## Thr-Arg

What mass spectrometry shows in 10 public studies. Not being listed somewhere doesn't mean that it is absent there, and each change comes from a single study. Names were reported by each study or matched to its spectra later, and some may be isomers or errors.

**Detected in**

- larva (Danio rerio) | 1 study
- cultured cells (Eggerthella lenta) | 1 study
- cultured cells (Fusobacterium nucleatum) | 1 study
- jejunum lumen (Homo sapiens) | 1 study
- HOG cells (Homo sapiens) | 1 study
- neutrophils (Homo sapiens) | 1 study
- red blood cells (Homo sapiens) | 1 study
- red blood cells (Homo sapiens with Babesia divergens) | 1 study
- cecal contents (Mus musculus) | 1 study
- cecal contents (Mus musculus with Eggerthella lenta) | 1 study
- large intestine contents (Mus musculus) | 1 study
- large intestine contents (Mus musculus with Eggerthella lenta) | 1 study
- small intestine contents (Mus musculus) | 1 study
- small intestine contents (Mus musculus with Eggerthella lenta) | 1 study
- adult female worms (Schistosoma mansoni) | 1 study
- cultured cells (Veillonella parvula) | 1 study
- small intestine lumen (microbial community with Homo sapiens) | 1 study
- stool (microbial community with Homo sapiens) | 1 study
- feces (microbial community with Homo sapiens) | 1 study

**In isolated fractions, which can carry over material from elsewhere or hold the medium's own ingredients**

- cultured cells, culture medium (Veillonella parvula) | 1 study

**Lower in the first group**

- 48 h vs 6 h of growth in Gifu-R medium — anaerobic liquid cultures of Eggerthella lenta (cells and medium) — 2.2× (n=3)
- 48 h vs 6 h of growth in CHG medium — anaerobic liquid cultures of Fusobacterium nucleatum (cells and medium) — 1.9× (n=3)
- 48 h vs 6 h of growth in Gifu medium — anaerobic liquid cultures of Fusobacterium nucleatum (cells and medium) — 3× (n=3)
- ndufs2-/- vs wild type — whole 7-day-old zebrafish larvae — 4.2× (n=3)
- severe vs mild COVID-19 — neutrophils isolated from human blood — 1.6× (n=26)